Monosome-fraction proteins in Saccharomyces cerevisiae after 3-amino-1,2,4-triazole treatment [1-165 of 330]

Yeast BY4741 cultures were treated for 15 minutes with 10 mM 3-amino-1,2,4-triazole (3-AT) and compared with untreated cultures. 3-AT inhibits an enzyme of histidine biosynthesis and is used to mimic amino acid starvation. Starvation activates Gcn2, which phosphorylates eIF2α, reduces translation initiation and lets ribosomes run off into 80S monosomes. Formaldehyde-fixed extracts were fractionated on sucrose gradients, and the monosome fraction was analysed by label-free mass spectrometry.

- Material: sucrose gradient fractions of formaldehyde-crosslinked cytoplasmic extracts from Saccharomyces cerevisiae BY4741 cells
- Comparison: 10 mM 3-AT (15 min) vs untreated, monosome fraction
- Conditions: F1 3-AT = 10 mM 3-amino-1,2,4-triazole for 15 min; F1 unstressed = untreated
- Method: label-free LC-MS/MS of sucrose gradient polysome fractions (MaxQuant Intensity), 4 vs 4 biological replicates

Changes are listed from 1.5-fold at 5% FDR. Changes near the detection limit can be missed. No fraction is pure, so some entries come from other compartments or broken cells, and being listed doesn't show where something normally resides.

Of 926 proteins compared, 191 were higher and 139 lower in “F1 3-AT” than in “F1 unstressed”.

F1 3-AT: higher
- RPP1A – Large ribosomal subunit protein P1A [P05318] — 110x, 4/4 agree
- RPL37B – Large ribosomal subunit protein eL37B [P51402] — 33x, 4/4 agree
- RPL31B – Large ribosomal subunit protein eL31B [P0C2H9] — 31x, 4/4 agree
- RPL21A – Large ribosomal subunit protein eL21A [Q02753] — 29x, 4/4 agree
- RPL39 – Large ribosomal subunit protein eL39 [P04650] — 27x, 4/4 agree
- RPL42B/RPL42A – Large ribosomal subunit protein eL42B [P0CX28] — 26x, 4/4 agree
- PTC3 – Protein phosphatase 2C homolog 3 [P34221] — 21x, 4/4 agree
- RPL36A – Large ribosomal subunit protein eL36A [P05745] — 21x, 4/4 agree
- AVT7 – Vacuolar amino acid transporter 7 [P40501] — 17x, 4/4 agree
- RPL31A – Large ribosomal subunit protein eL31A [P0C2H8] — 15x, 3/3 agree
- RPP2A – Large ribosomal subunit protein P2A [P05319] — 15x, 4/4 agree
- PMR1 – Calcium-transporting ATPase 1 [P13586] — 14x, 4/4 agree
- RPL37A – Large ribosomal subunit protein eL37A [P49166] — 13x, 4/4 agree
- RPS29B – Small ribosomal subunit protein uS14B [P41058] — 13x, 4/4 agree
- RPL21B – Large ribosomal subunit protein eL21B [Q12672] — 13x, 4/4 agree
- YJL068C – S-formylglutathione hydrolase [P40363] — 12x, 4/4 agree
- RPL36B – Large ribosomal subunit protein eL36B [O14455] — 12x, 4/4 agree
- UBP3 – Ubiquitin carboxyl-terminal hydrolase 3 [Q01477] — 12x, 4/4 agree
- RPL26A – Large ribosomal subunit protein uL24A [P05743] — 12x, 4/4 agree
- RPL8B – Large ribosomal subunit protein eL8B [P29453] — 11x, 4/4 agree
- IMP3 – U3 small nucleolar ribonucleoprotein protein IMP3 [P32899] — 10x, 4/4 agree
- STM1 – Suppressor protein STM1 [P39015] — 10x, 4/4 agree
- RPS25A/RPS25B – Small ribosomal subunit protein eS25A [Q3E792] — 10x, 4/4 agree
- RPS10A/RPS10B – Small ribosomal subunit protein eS10A [Q08745] — 9.8x, 4/4 agree
- PNP1 – Purine nucleoside phosphorylase [Q05788] — 9.8x, 2/2 agree
- RPL8A – Large ribosomal subunit protein eL8A [P17076] — 9.6x, 4/4 agree
- RPS21A – Small ribosomal subunit protein eS21A [P0C0V8] — 9.5x, 4/4 agree
- RPS21B – Small ribosomal subunit protein eS21B [Q3E754] — 9.4x, 4/4 agree
- RPL4A – Large ribosomal subunit protein uL4A [P10664] — 9.2x, 4/4 agree
- RPL38 – Large ribosomal subunit protein eL38 [P49167] — 9.2x, 4/4 agree
- HYP2 – Eukaryotic translation initiation factor 5A-1 [P23301] — 9.1x, 4/4 agree
- RPP2B – Large ribosomal subunit protein P2B [P02400] — 8.8x, 4/4 agree
- NPA3 – GPN-loop GTPase 1 [P47122] — 8.8x, 4/4 agree
- RAI1 – Decapping nuclease RAI1 [P53063] — 8.8x, 4/4 agree
- RPL3 – Large ribosomal subunit protein uL3 [P14126] — 8.7x, 4/4 agree
- RPS26A/RPS26B – Small ribosomal subunit protein eS26A [P39938] — 8.6x, 4/4 agree
- RPS23B/RPS23A – Small ribosomal subunit protein uS12B [P0CX30] — 8.4x, 4/4 agree
- RPS29A – Small ribosomal subunit protein uS14A [P41057] — 8.4x, 4/4 agree
- RPS15 – Small ribosomal subunit protein uS19 [Q01855] — 8.3x, 4/4 agree
- RPS0B – Small ribosomal subunit protein uS2B [P46654] — 8.1x, 4/4 agree
- RPS27B/RPS27A – Small ribosomal subunit protein eS27B [P38711] — 8x, 4/4 agree
- RPS12 – Small ribosomal subunit protein eS12 [P48589] — 7.8x, 4/4 agree
- RPL28 – Large ribosomal subunit protein uL15 [P02406] — 7.8x, 4/4 agree
- RPL10 – Large ribosomal subunit protein uL16 [P41805] — 7.7x, 4/4 agree
- RPL34A/RPL34B – Large ribosomal subunit protein eL34A [P87262] — 7.7x, 4/4 agree
- RPO21 – DNA-directed RNA polymerase II subunit RPB1 [P04050] — 7.3x, 4/4 agree
- RPS24B/RPS24A – Small ribosomal subunit protein eS24B [P0CX32] — 7.1x, 4/4 agree
- RPS22B/RPS22A – Small ribosomal subunit protein uS8B [Q3E7Y3] — 6.9x, 4/4 agree
- RPS30B/RPS30A – Small ribosomal subunit protein eS30B [P0CX34] — 6.9x, 4/4 agree
- SVF1 – Ceramide-binding protein SVF1 [Q05515] — 6.9x, 4/4 agree
- RPS2 – Small ribosomal subunit protein uS5 [P25443] — 6.8x, 4/4 agree
- RPL30 – Large ribosomal subunit protein eL30 [P14120] — 6.8x, 4/4 agree
- RPL23B/RPL23A – Large ribosomal subunit protein uL14B [P0CX42] — 6.7x, 4/4 agree
- RPS5 – Small ribosomal subunit protein uS7 [P26783] — 6.7x, 4/4 agree
- RPL5 – Large ribosomal subunit protein uL18 [P26321] — 6.7x, 4/4 agree
- RPL1B/RPL1A – Large ribosomal subunit protein uL1B [P0CX44] — 6.4x, 4/4 agree
- RPL2B/RPL2A – Large ribosomal subunit protein uL2B [P0CX46] — 6.4x, 4/4 agree
- RPL9A – Large ribosomal subunit protein uL6A [P05738] — 6.4x, 4/4 agree
- YBL055C – Deoxyribonuclease Tat-D [P34220] — 6.4x, 4/4 agree
- RPL7A – Large ribosomal subunit protein uL30A [P05737] — 6.3x, 4/4 agree
- RPL32 – Large ribosomal subunit protein eL32 [P38061] — 6.3x, 4/4 agree
- KEL3 – Kelch repeat-containing protein 3 [Q08979] — 6.3x, 4/4 agree
- SPF1 – Endoplasmic reticulum transmembrane helix translocase [P39986] — 6.2x, 4/4 agree
- EGD1 – Nascent polypeptide-associated complex subunit beta-1 [Q02642] — 6.2x, 4/4 agree
- RPL7B – Large ribosomal subunit protein uL30B [Q12213] — 6x, 4/4 agree
- RPL14A – Large ribosomal subunit protein eL14A [P36105] — 6x, 4/4 agree
- RPS7B – Small ribosomal subunit protein eS7B [P48164] — 5.9x, 4/4 agree
- RPP0 – Large ribosomal subunit protein uL10 [P05317] — 5.9x, 4/4 agree
- RPS28A – Small ribosomal subunit protein eS28A [Q3E7X9] — 5.9x, 4/4 agree
- RPS6B/RPS6A – Small ribosomal subunit protein eS6B [P0CX38] — 5.8x, 4/4 agree
- RPL35B/RPL35A – Large ribosomal subunit protein uL29B [P0CX85] — 5.8x, 4/4 agree
- RPL22A – Large ribosomal subunit protein eL22A [P05749] — 5.7x, 4/4 agree
- RPS7A – Small ribosomal subunit protein eS7A [P26786] — 5.7x, 4/4 agree
- RPL9B – Large ribosomal subunit protein uL6B [P51401] — 5.6x, 4/4 agree
- RPL26B – Large ribosomal subunit protein uL24B [P53221] — 5.6x, 4/4 agree
- PBP2 – PAB1-binding protein 2 [P38151] — 5.5x, 4/4 agree
- RPS17B/RPS17A – Small ribosomal subunit protein eS17B [P14127] — 5.4x, 4/4 agree
- RPS1A – Small ribosomal subunit protein eS1A [P33442] — 5.4x, 4/4 agree
- RPL27A/RPL27B – Large ribosomal subunit protein eL27A [P0C2H6] — 5.4x, 4/4 agree
- RPL12B/RPL12A – Large ribosomal subunit protein uL11B [P0CX54] — 5.4x, 4/4 agree
- RPS4B/RPS4A – Small ribosomal subunit protein eS4B [P0CX36] — 5.4x, 4/4 agree
- ASC1 – Small ribosomal subunit protein RACK1 [P38011] — 5.3x, 4/4 agree

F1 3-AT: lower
- TSL1 – Trehalose synthase complex regulatory subunit TSL1 [P38427] — 23x, 2/2 agree
- IDH1 – Isocitrate dehydrogenase [NAD] subunit 1, mitochondrial [P28834] — 6.2x, 4/4 agree
- ALD4 – Potassium-activated aldehyde dehydrogenase, mitochondrial [P46367] — 6.2x, 3/3 agree
- SFA1 – S-(hydroxymethyl)glutathione dehydrogenase [P32771] — 6.2x, 3/3 agree
- YNL108C – Uncharacterized protein YNL108C [P53929] — 6.2x, 4/4 agree
- LPD1 – Dihydrolipoyl dehydrogenase, mitochondrial [P09624] — 6.2x, 4/4 agree
- PRE9 – Proteasome subunit alpha type-3 [P23638] — 5.3x, 4/4 agree
- SXM1 – Importin beta SMX1 [Q04175] — 5.2x, 2/2 agree
- KGD2 – Dihydrolipoyllysine-residue succinyltransferase component of 2-oxoglutarate dehydrogenase complex, mitochondrial [P19262] — 5.2x, 4/4 agree
- CPA1 – Carbamoyl phosphate synthase arginine-specific small chain [P07258] — 4.8x, 3/3 agree
- YMR226C – NADP-dependent 3-hydroxy acid dehydrogenase [Q05016] — 4.6x, 4/4 agree
- RET2 – Coatomer subunit delta [P43621] — 4.4x, 2/2 agree
- PRS5 – Ribose-phosphate pyrophosphokinase 5 [Q12265] — 4.3x, 4/4 agree
- KGD1 – 2-oxoglutarate dehydrogenase, mitochondrial [P20967] — 4.2x, 4/4 agree
- COR1 – Cytochrome b-c1 complex subunit 1, mitochondrial [P07256] — 4.2x, 4/4 agree
- PDB1 – Pyruvate dehydrogenase E1 component subunit beta, mitochondrial [P32473] — 4.2x, 4/4 agree
- RPN5 – 26S proteasome regulatory subunit RPN5 [Q12250] — 4.1x, 4/4 agree
- ILV6 – Acetolactate synthase small subunit, mitochondrial [P25605] — 4x, 4/4 agree
- LAP3 – Cysteine proteinase 1, mitochondrial [Q01532] — 4x, 3/3 agree
- PDA1 – Pyruvate dehydrogenase E1 component subunit alpha, mitochondrial [P16387] — 4x, 4/4 agree
- ILV3 – Dihydroxy-acid dehydratase, mitochondrial [P39522] — 3.9x, 4/4 agree
- ECM33 – Cell wall protein ECM33 [P38248] — 3.9x, 2/2 agree
- IDI1 – Isopentenyl-diphosphate delta-isomerase [P15496] — 3.8x, 4/4 agree
- MDH1 – Malate dehydrogenase, mitochondrial [P17505] — 3.7x, 4/4 agree
- MTC1 – Maintenance of telomere capping protein 1 [P47018] — 3.7x, 4/4 agree
- TUF1 – Elongation factor Tu, mitochondrial [P02992] — 3.7x, 3/3 agree
- CDC12 – Cell division control protein 12 [P32468] — 3.6x, 3/3 agree
- CAR1 – Arginase [P00812] — 3.6x, 4/4 agree
- ERV29 – ER-derived vesicles protein ERV29 [P53337] — 3.6x, 3/3 agree
- RIM1 – Single-stranded DNA-binding protein RIM1, mitochondrial [P32445] — 3.5x, 4/4 agree
- GSH2 – Glutathione synthetase GSH2 [Q08220] — 3.5x, 3/3 agree
- PCM1 – Phosphoacetylglucosamine mutase [P38628] — 3.5x, 4/4 agree
- PSE1 – Importin subunit beta-3 [P32337] — 3.3x, 4/4 agree
- ERV46 – ER-derived vesicles protein ERV46 [P39727] — 3.2x, 4/4 agree
- HEM2 – Delta-aminolevulinic acid dehydratase [P05373] — 3.2x, 4/4 agree
- ZWF1 – Glucose-6-phosphate 1-dehydrogenase [P11412] — 3.1x, 4/4 agree
- RPN10 – 26S proteasome regulatory subunit RPN10 [P38886] — 3.1x, 4/4 agree
- TRP2 – Anthranilate synthase component 1 [P00899] — 3.1x, 4/4 agree
- DYS1 – Deoxyhypusine synthase [P38791] — 3.1x, 4/4 agree
- LEU4 – 2-isopropylmalate synthase [P06208] — 3.1x, 4/4 agree
- LAT1 – Dihydrolipoyllysine-residue acetyltransferase component of pyruvate dehydrogenase complex, mitochondrial [P12695] — 3.1x, 4/4 agree
- LYS9 – Saccharopine dehydrogenase [NADP(+), L-glutamate-forming] [P38999] — 3x, 4/4 agree
- ASN1 – Asparagine synthetase [glutamine-hydrolyzing] 1 [P49089] — 2.9x, 4/4 agree
- LSC1 – Succinate--CoA ligase [ADP-forming] subunit alpha, mitochondrial [P53598] — 2.9x, 3/3 agree
- YMR027W – Damage-control phosphatase YMR027W [Q04371] — 2.9x, 4/4 agree
- CSE1 – Importin alpha re-exporter [P33307] — 2.9x, 2/2 agree
- POR1 – Non-selective voltage-gated ion channel 1 [P04840] — 2.9x, 4/4 agree
- TVP18 – Golgi apparatus membrane protein TVP18 [Q04767] — 2.8x, 4/4 agree
- AIP1 – Actin-interacting protein 1 [P46680] — 2.8x, 4/4 agree
- PRE2 – Proteasome subunit beta type-5 [P30656] — 2.8x, 4/4 agree
- SEC31 – Protein transport protein SEC31 [P38968] — 2.7x, 4/4 agree
- BMH1 – Protein BMH1 [P29311] — 2.7x, 4/4 agree
- ARC19 – Actin-related protein 2/3 complex subunit 4 [P33204] — 2.7x, 2/2 agree
- ATP1 – ATP synthase subunit alpha, mitochondrial [P07251] — 2.7x, 4/4 agree
- CUE5 – Ubiquitin-binding protein CUE5 [Q08412] — 2.7x, 4/4 agree
- ADE16 – Bifunctional purine biosynthesis protein ADE16 [P54113] — 2.7x, 4/4 agree
- FPR3 – Peptidyl-prolyl cis-trans isomerase [P38911] — 2.6x, 4/4 agree
- ADH3 – Alcohol dehydrogenase 3, mitochondrial [P07246] — 2.6x, 4/4 agree
- PST2 – Protoplast secreted protein 2 [Q12335] — 2.6x, 4/4 agree
- EMI2 – Putative glucokinase-2 [Q04409] — 2.5x, 4/4 agree
- ILV2 – Acetolactate synthase catalytic subunit, mitochondrial [P07342] — 2.5x, 4/4 agree
- DAK1 – Dihydroxyacetone kinase 1 [P54838] — 2.5x, 4/4 agree
- PNC1 – Nicotinamidase [P53184] — 2.5x, 4/4 agree
- SHP1 – UBX domain-containing protein 1 [P34223] — 2.5x, 2/2 agree
- RKI1 – Ribose-5-phosphate isomerase [Q12189] — 2.4x, 4/4 agree
- MDH3 – Malate dehydrogenase, peroxisomal [P32419] — 2.4x, 4/4 agree
- RPN6 – 26S proteasome regulatory subunit RPN6 [Q12377] — 2.4x, 4/4 agree
- GDH1 – NADP-specific glutamate dehydrogenase 1 [P07262] — 2.4x, 4/4 agree
- DOM34 – Protein DOM34 [P33309] — 2.4x, 4/4 agree
- YER156C – MYG1 protein YER156C [P40093] — 2.4x, 4/4 agree
- RNR2 – Ribonucleoside-diphosphate reductase small chain 1 [P09938] — 2.4x, 4/4 agree
- AAH1 – Adenine deaminase [P53909] — 2.4x, 4/4 agree
- DCS1 – m7GpppX diphosphatase [Q06151] — 2.4x, 3/3 agree
- ARP3 – Actin-related protein 3 [P47117] — 2.4x, 4/4 agree
- BAT1 – Branched-chain-amino-acid aminotransferase, mitochondrial [P38891] — 2.4x, 4/4 agree
- RPN9 – 26S proteasome regulatory subunit RPN9 [Q04062] — 2.4x, 4/4 agree
- ERG13 – Hydroxymethylglutaryl-CoA synthase [P54839] — 2.3x, 4/4 agree
- DUG1 – Cys-Gly metallodipeptidase DUG1 [P43616] — 2.3x, 4/4 agree
- GLY1 – Low specificity L-threonine aldolase [P37303] — 2.3x, 4/4 agree
- VMA6 – V-type proton ATPase subunit d [P32366] — 2.3x, 4/4 agree
- TRM8 – tRNA (guanine-N(7)-)-methyltransferase [Q12009] — 2.3x, 4/4 agree

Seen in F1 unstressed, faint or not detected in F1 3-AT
- URA8 – CTP synthase 2 [P38627] — 4/4 replicates
- ERV41 – ER-derived vesicles protein ERV41 [Q04651] — 4/4 replicates

Many ribosomal proteins, including small ones such as eL37, eL39 and eL42 and the P-stalk protein P1A, increase in the monosome fraction, reflecting the collapse of polysomes into 80S ribosomes. Mitochondrial enzymes of the pyruvate and 2-oxoglutarate dehydrogenase complexes and the TCA cycle fall, likely because their large complexes co-sediment and are diluted as ribosomes become a larger share of the fraction. The 80S-binding hibernation factor STM1 also rises.